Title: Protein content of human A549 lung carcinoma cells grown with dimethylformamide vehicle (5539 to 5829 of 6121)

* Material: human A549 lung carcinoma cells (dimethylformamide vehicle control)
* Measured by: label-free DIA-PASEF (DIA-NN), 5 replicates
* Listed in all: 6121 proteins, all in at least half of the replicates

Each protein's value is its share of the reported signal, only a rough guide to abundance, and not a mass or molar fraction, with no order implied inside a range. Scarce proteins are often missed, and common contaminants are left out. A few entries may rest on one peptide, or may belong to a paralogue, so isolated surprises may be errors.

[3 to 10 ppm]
gene_name	protein_id	description
ACSM3	Q53FZ2	Acyl-coenzyme A synthetase ACSM3, mitochondrial
ACVR1B	P36896	Activin receptor type-1B
ADAT1	Q9BUB4	tRNA-specific adenosine deaminase 1
AGAP1	Q9UPQ3	Arf-GAP with GTPase, ANK repeat and PH domain-containing protein 1
AGAP3	Q96P47	Arf-GAP with GTPase, ANK repeat and PH domain-containing protein 3
AGTPBP1	Q9UPW5	Cytosolic carboxypeptidase 1
AJUBA	Q96IF1	LIM domain-containing protein ajuba
AMFR	Q9UKV5	E3 ubiquitin-protein ligase AMFR
ANK1	P16157	Ankyrin-1
AP1S2	P56377	AP-1 complex subunit sigma-2
AP5B1	Q2VPB7	AP-5 complex subunit beta-1
APLP2	Q06481	Amyloid beta precursor like protein 2
APOBEC3F	Q8IUX4	DNA dC->dU-editing enzyme APOBEC-3F
ARL4C	P56559	ADP-ribosylation factor-like protein 4C
ARMC8	Q8IUR7	Armadillo repeat-containing protein 8
ARSK	Q6UWY0	Arylsulfatase K
ATAT1	Q5SQI0	Alpha-tubulin N-acetyltransferase 1
ATP11C	A0A067XG54	Phospholipid-transporting ATPase
ATP12A	P54707	Potassium-transporting ATPase alpha chain 2
ATP4A	P20648	Potassium-transporting ATPase alpha chain 1
ATPAF1	Q5TC12	ATP synthase mitochondrial F1 complex assembly factor 1
B3GLCT	Q6Y288	Beta-1,3-glucosyltransferase
BAIAP2L2	Q6UXY1	BAR/IMD domain-containing adapter protein 2-like 2
BBS2	Q9BXC9	BBSome complex member BBS2
BBX	Q8WY36	HMG box transcription factor BBX
BLOC1S2	Q6QNY1	Biogenesis of lysosome-related organelles complex 1 subunit 2
BLOC1S3	Q6QNY0	Biogenesis of lysosome-related organelles complex 1 subunit 3
BORCS6	Q96GS4	BLOC-1-related complex subunit 6
BRI3BP	Q8WY22	BRI3-binding protein
C3orf33	Q6P1S2	Protein C3orf33
CA5B	Q9Y2D0	Carbonic anhydrase 5B, mitochondrial
CAMSAP2	Q08AD1	Calmodulin-regulated spectrin-associated protein 2
CAPN15	O75808	Calpain-15
CCDC88A	Q3V6T2	Girdin
CCDC9	A0A2R8Y4Z8	Coiled-coil domain containing 9
CCDC90B	Q9GZT6	Coiled-coil domain-containing protein 90B, mitochondrial
CCN2	P29279	CCN family member 2
CCNL1	Q9UK58	Cyclin-L1
CCNYL1	Q8N7R7	Cyclin-Y-like protein 1
CENPF	P49454	Centromere protein F
CEP192	Q8TEP8	Centrosomal protein of 192 kDa
CFAP298	P57076	Cilia- and flagella-associated protein 298
CFH	P08603	Complement factor H
CHCHD6	Q9BRQ6	MICOS complex subunit MIC25
CHMP4C	Q96CF2	Charged multivesicular body protein 4c
CHN1	A0A494C1D3	Chimerin 1
CLCN3	P51790	H(+)/Cl(-) exchange transporter 3
CLCN6	P51797	H(+)/Cl(-) exchange transporter 6
CLN5	O75503	Bis(monoacylglycero)phosphate synthase CLN5
CMTR2	Q8IYT2	Cap-specific mRNA (nucleoside-2'-O-)-methyltransferase 2
CNOT6	Q9ULM6	CCR4-NOT transcription complex subunit 6
CTNNAL1	Q9UBT7	Alpha-catulin
DAB2IP	A0A3B3ITG3	DAB2 interacting protein
DALRD3	Q5D0E6	DALR anticodon-binding domain-containing protein 3
DCLK2	Q8N568	Serine/threonine-protein kinase DCLK2
DCP1B	Q8IZD4	mRNA-decapping enzyme 1B
DCUN1D3	Q8IWE4	DCN1-like protein 3
DENND3	E9PF32	DENN domain-containing protein 3
DGAT1	O75907	Diacylglycerol O-acyltransferase 1
DHRSX	Q8N5I4	Polyprenol dehydrogenase
DIS3L	Q8TF46	DIS3-like exonuclease 1
DMAC2L	Q99766	ATP synthase subunit s, mitochondrial
DNAJC5	Q9H3Z4	DnaJ homolog subfamily C member 5
DOCK4	Q8N1I0	Dedicator of cytokinesis protein 4
DPYD	Q12882	Dihydropyrimidine dehydrogenase [NADP(+)]
DSN1	Q9H410	Kinetochore-associated protein DSN1 homolog
DTNBP1	Q96EV8	Dysbindin
DUS1L	Q6P1R4	tRNA-dihydrouridine(16/17) synthase [NAD(P)(+)]-like
DVL2	O14641	Segment polarity protein dishevelled homolog DVL-2
EIF4ENIF1	Q9NRA8	Eukaryotic translation initiation factor 4E transporter
ELOA	Q14241	Elongin-A
ELP5	Q8TE02	Elongator complex protein 5
EPB41	P11171	Protein 4.1
EXT1	Q16394	Exostosin-1
EYA3	Q99504	Protein phosphatase EYA3
FAM20B	O75063	Glycosaminoglycan xylosylkinase
FANCF	Q9NPI8	Fanconi anemia group F protein
FBN2	P35556	Fibrillin-2
FBRS	J3KNZ9	Fibrosin
FBXL15	Q9H469	F-box/LRR-repeat protein 15
FBXL8	Q96CD0	F-box/LRR-repeat protein 8
FBXO11	Q86XK2	F-box only protein 11
FBXO38	Q6PIJ6	F-box only protein 38
FBXO44	Q9H4M3	F-box only protein 44
FDX1	P10109	Adrenodoxin, mitochondrial
FIRRM	Q9NSG2	FIGNL1-interacting regulator of recombination and mitosis
FKBP7	Q9Y680	Peptidyl-prolyl cis-trans isomerase FKBP7
FLVCR1	Q9Y5Y0	Choline/ethanolamine transporter FLVCR1
FOXRED2	Q8IWF2	FAD-dependent oxidoreductase domain-containing protein 2
FUOM	A2VDF0	Fucose mutarotase
GAN	Q9H2C0	Gigaxonin
GIT2	Q14161	ARF GTPase-activating protein GIT2
GK	P32189	Glycerol kinase
GLRX2	Q9NS18	Glutaredoxin-2, mitochondrial
GLUL	P15104	Glutamine synthetase
GNG2	P59768	Guanine nucleotide-binding protein G(I)/G(S)/G(O) subunit gamma-2
GPATCH4	Q5T3I0	G patch domain-containing protein 4
GPN3	Q9UHW5	GPN-loop GTPase 3
HAUS5	O94927	HAUS augmin-like complex subunit 5
HDAC4	P56524	Histone deacetylase 4
HELZ	P42694	Probable helicase with zinc finger domain
HEXD	Q8WVB3	Hexosaminidase D
HIP1R	O75146	Huntingtin-interacting protein 1-related protein
HUS1	O60921	Checkpoint protein HUS1
ICE2	Q659A1	Little elongation complex subunit 2
IFT140	Q96RY7	Intraflagellar transport protein 140 homolog
IFT70B	Q8N4P2	Intraflagellar transport protein 70B
INPP5A	Q14642	Inositol polyphosphate-5-phosphatase A
ITSN1	Q15811	Intersectin-1
KANSL3	Q9P2N6	KAT8 regulatory NSL complex subunit 3
KATNA1	O75449	Katanin p60 ATPase-containing subunit A1
KCNK1	O00180	Potassium channel subfamily K member 1
KCNN4	O15554	Intermediate conductance calcium-activated potassium channel protein 4
KCTD21	Q4G0X4	BTB/POZ domain-containing protein KCTD21
KCTD3	Q9Y597	BTB/POZ domain-containing protein KCTD3
KDM2A	Q9Y2K7	Lysine-specific demethylase 2A
KHNYN	O15037	Protein KHNYN
KIRREL1	Q96J84	Kin of IRRE-like protein 1
KMT2B	Q9UMN6	Histone-lysine N-methyltransferase 2B
LAGE3	Q14657	EKC/KEOPS complex subunit LAGE3
LEPROTL1	O95214	Leptin receptor overlapping transcript-like 1
LGALS4	P56470	Galectin-4
LIAS	O43766	Lipoyl synthase, mitochondrial
LIN52	B3KN83	
LRCH4	O75427	Leucine-rich repeat and calponin homology domain-containing protein 4
LYRM4	Q9HD34	LYR motif-containing protein 4
MADD	Q8WXG6	MAP kinase-activating death domain protein
MAGOH	P61326	Protein mago nashi homolog
MAP2K2	P36507	Dual specificity mitogen-activated protein kinase kinase 2
MAP3K6	O95382	Mitogen-activated protein kinase kinase kinase 6
MAP3K7	A0A8V8TR17	Mitogen-activated protein kinase kinase kinase 7
MAP4K5	Q9Y4K4	Mitogen-activated protein kinase kinase kinase kinase 5
MAPK7	Q13164	Mitogen-activated protein kinase 7
MED16	Q9Y2X0	Mediator of RNA polymerase II transcription subunit 16
MELK	Q14680	Maternal embryonic leucine zipper kinase
MIB1	Q86YT6	E3 ubiquitin-protein ligase MIB1
MICALL1	Q8N3F8	MICAL-like protein 1
MID1IP1	Q9NPA3	Mid1-interacting protein 1
MLST8	Q9BVC4	Target of rapamycin complex subunit LST8
MMP24OS	A0A0U1RRL7	Protein MMP24OS
MORF4L2	Q15014	Mortality factor 4-like protein 2
MPV17L2	Q567V2	Mpv17-like protein 2
MROH1	Q8NDA8	Maestro heat-like repeat-containing protein family member 1
MRPL14	Q6P1L8	Large ribosomal subunit protein uL14m
MRPL57	Q9BQC6	Large ribosomal subunit protein mL63
MTSS2	Q765P7	Protein MTSS 2
NAA80	Q93015	N-alpha-acetyltransferase 80
NARF	Q9UHQ1	Nuclear prelamin A recognition factor
NCAPD3	P42695	Condensin-2 complex subunit D3
NCAPG2	Q86XI2	Condensin-2 complex subunit G2
NCAPH2	Q6IBW4	Condensin-2 complex subunit H2
NCOA2	Q15596	Nuclear receptor coactivator 2
NEIL2	Q969S2	Endonuclease 8-like 2
NEK4	P51957	Serine/threonine-protein kinase Nek4
NEPRO	Q6NW34	Nucleolus and neural progenitor protein
NEURL4	Q96JN8	Neuralized-like protein 4
NFKBIA	P25963	NF-kappa-B inhibitor alpha
NISCH	Q9Y2I1	Nischarin
NOTCH2	Q04721	Neurogenic locus notch homolog protein 2
NRBP2	Q9NSY0	Nuclear receptor-binding protein 2
NTAQ1	Q96HA8	Protein N-terminal glutamine amidohydrolase
NUBPL	Q8TB37	Iron-sulfur cluster transfer protein NUBPL
OARD1	Q9Y530	ADP-ribose glycohydrolase OARD1
OFD1	O75665	Centriole and centriolar satellite protein OFD1
OXR1	Q8N573	Oxidation resistance protein 1
PACS2	Q86VP3	Phosphofurin acidic cluster sorting protein 2
PDE4DIP	E9PQG4	Phosphodiesterase 4D interacting protein
PDLIM2	B3KPU0	PDZ and LIM domain 2
PDZD11	Q5EBL8	PDZ domain-containing protein 11
PEX3	P56589	Peroxisomal biogenesis factor 3
PGM5	Q15124	Phosphoglucomutase-like protein 5
PHF21A	Q96BD5	PHD finger protein 21A
PIK3R2	O00459	Phosphatidylinositol 3-kinase regulatory subunit beta
PLAUR	Q03405	Urokinase plasminogen activator surface receptor
PLCG2	P16885	1-phosphatidylinositol 4,5-bisphosphate phosphodiesterase gamma-2
PLEKHA7	A0A1B0GTN9	Pleckstrin homology domain containing A7
PLSCR3	Q9NRY6	Phospholipid scramblase 3
PMS1	P54277	PMS1 protein homolog 1
PNPLA4	P41247	Patatin-like phospholipase domain-containing protein 4
POLR3G	O15318	DNA-directed RNA polymerase III subunit RPC7
PPP1R16A	Q96I34	Protein phosphatase 1 regulatory subunit 16A
PPP1R2	P41236	Protein phosphatase inhibitor 2
PPP4R3B	Q5MIZ7	Serine/threonine-protein phosphatase 4 regulatory subunit 3B
PPTC7	Q8NI37	Protein phosphatase PTC7 homolog
PRKAG2	Q9UGJ0	5'-AMP-activated protein kinase subunit gamma-2
PRODH	O43272	Proline dehydrogenase 1, mitochondrial
PRPF18	Q99633	Pre-mRNA-splicing factor 18
PRPF39	Q86UA1	Pre-mRNA-processing factor 39
PTPRS	Q13332	Receptor-type tyrosine-protein phosphatase S
QSER1	Q2KHR3	Glutamine and serine-rich protein 1
RABL2A	Q9UBK7	Rab-like protein 2A
RAPGEF1	Q13905	Rap guanine nucleotide exchange factor 1
RBKS	Q9H477	Ribokinase
RBL1	P28749	Retinoblastoma-like protein 1
RBM7	Q9Y580	RNA-binding protein 7
RECQL5	O94762	ATP-dependent DNA helicase Q5
REPS1	Q96D71	RalBP1-associated Eps domain-containing protein 1
RGS20	O76081	Regulator of G-protein signaling 20
RIN3	Q8TB24	Ras and Rab interactor 3
RIPOR1	Q6ZS17	Rho family-interacting cell polarization regulator 1
RLIG1	Q8N999	RNA ligase 1
RNF25	Q96BH1	E3 ubiquitin-protein ligase RNF25
ROGDI	Q9GZN7	Protein rogdi homolog
RPP14	O95059	Ribonuclease P protein subunit p14
RPS6KC1	Q96S38	Ribosomal protein S6 kinase delta-1
RSBN1	Q5VWQ0	Lysine-specific demethylase 9
RSPRY1	Q96DX4	RING finger and SPRY domain-containing protein 1
RTF2	Q9BY42	Replication termination factor 2
SAMD1	Q6SPF0	Sterile alpha motif domain-containing protein 1
SAP130	Q9H0E3	Histone deacetylase complex subunit SAP130
SAT2	Q96F10	Thialysine N-epsilon-acetyltransferase
SBF2	Q86WG5	Myotubularin-related protein 13
SCRN3	Q0VDG4	Secernin-3
SEL1L3	Q68CR1	Protein sel-1 homolog 3
SEPTIN6	Q14141	Septin-6
SGF29	Q96ES7	SAGA-associated factor 29
SH3BP4	Q9P0V3	SH3 domain-binding protein 4
SH3RF1	Q7Z6J0	E3 ubiquitin-protein ligase SH3RF1
SIK1B	A0A0B4J2F2	
SKA2	Q8WVK7	Spindle and kinetochore-associated protein 2
SLC25A20	O43772	Mitochondrial carnitine/acylcarnitine carrier protein
SLC35B1	P78383	Solute carrier family 35 member B1
SLC44A2	Q8IWA5	Choline transporter-like protein 2
SMAD5	Q99717	Mothers against decapentaplegic homolog 5
SMG7	Q92540	Nonsense-mediated mRNA decay factor SMG7
SMIM11	P58511	Small integral membrane protein 11
SMPD2	O60906	Sphingomyelin phosphodiesterase 2
SMPDL3B	Q92485	Acid sphingomyelinase-like phosphodiesterase 3b
SMURF1	Q9HCE7	E3 ubiquitin-protein ligase SMURF1
SNAP25	P60880	Synaptosomal-associated protein 25
SPICE1	Q8N0Z3	Spindle and centriole-associated protein 1
SREBF1	P36956	Sterol regulatory element-binding protein 1
SRFBP1	Q8NEF9	Serum response factor-binding protein 1
STARD10	Q9Y365	START domain-containing protein 10
STARD7	Q9NQZ5	StAR-related lipid transfer protein 7, mitochondrial
STEEP1	Q9H5V9	STING ER exit protein
STX16	O14662	Syntaxin-16
STX17	P56962	Syntaxin-17
SUZ12	Q15022	Polycomb protein SUZ12
SYF2	O95926	Pre-mRNA-splicing factor SYF2
TADA1	Q96BN2	Transcriptional adapter 1
TADA3	O75528	Transcriptional adapter 3
TAF5L	O75529	TAF5-like RNA polymerase II p300/CBP-associated factor-associated factor 65 kDa subunit 5L
TANC2	Q9HCD6	Protein TANC2
TBC1D2	Q9BYX2	TBC1 domain family member 2A
TBPL1	P62380	TATA box-binding protein-like 1
TBX3	O15119	T-box transcription factor TBX3
TCEAL1	Q15170	Transcription elongation factor A protein-like 1
TCF20	Q9UGU0	Transcription factor 20
TDP2	O95551	Tyrosyl-DNA phosphodiesterase 2
TEDC2	Q7L2K0	Tubulin epsilon and delta complex protein 2
TERF1	P54274	Telomeric repeat-binding factor 1
TGFB2	P61812	Transforming growth factor beta-2 proprotein
THBS1	P07996	Thrombospondin-1
THG1L	Q9NWX6	Probable tRNA(His) guanylyltransferase
TIMM29	Q9BSF4	Mitochondrial import inner membrane translocase subunit Tim29
TJP3	O95049	Tight junction protein ZO-3
TLNRD1	Q9H1K6	Talin rod domain-containing protein 1
TMBIM6	F8VX73	Transmembrane BAX inhibitor motif containing 6
TMEM128	Q5BJH2	Transmembrane protein 128
TMEM14C	Q9P0S9	Transmembrane protein 14C
TMEM256	Q8N2U0	Transmembrane protein 256
TONSL	Q96HA7	Tonsoku-like protein
TOPORS	Q9NS56	E3 ubiquitin-protein ligase Topors
TPCN1	Q9ULQ1	Two pore channel protein 1
TRAF7	Q6Q0C0	E3 ubiquitin-protein ligase TRAF7
TRIM68	Q6AZZ1	E3 ubiquitin-protein ligase TRIM68
TSC22D4	Q9Y3Q8	TSC22 domain family protein 4
TTC4	O95801	Tetratricopeptide repeat protein 4
TWNK	Q96RR1	Twinkle mtDNA helicase
TXNDC15	Q96J42	Thioredoxin domain-containing protein 15
TYW1B	Q6NUM6	S-adenosyl-L-methionine-dependent tRNA 4-demethylwyosine synthase TYW1B
UBE2G1	P62253	Ubiquitin-conjugating enzyme E2 G1
UBXN2B	Q14CS0	UBX domain-containing protein 2B
UNC13B	A0A1B0GUS7	Unc-13 homolog B
USP13	Q92995	Ubiquitin carboxyl-terminal hydrolase 13
USP22	Q9UPT9	Ubiquitin carboxyl-terminal hydrolase 22
UTP11	Q9Y3A2	Probable U3 small nucleolar RNA-associated protein 11
UTP23	Q9BRU9	rRNA-processing protein UTP23 homolog
VPS13D	Q5THJ4	Intermembrane lipid transfer protein VPS13D
WARS2	Q9UGM6	Tryptophan--tRNA ligase, mitochondrial
WDR41	Q9HAD4	WD repeat-containing protein 41
WDR54	Q9H977	WD repeat-containing protein 54
WDR62	O43379	WD repeat-containing protein 62
WDTC1	Q8N5D0	WD and tetratricopeptide repeats protein 1
WFS1	O76024	Wolframin
ZCCHC10	Q8TBK6	Zinc finger CCHC domain-containing protein 10
ZDHHC12	Q96GR4	Palmitoyltransferase ZDHHC12
ZFP36L2	P47974	mRNA decay activator protein ZFP36L2
ZKSCAN1	P17029	Zinc finger protein with KRAB and SCAN domains 1
ZSWIM8	A7E2V4	Zinc finger SWIM domain-containing protein 8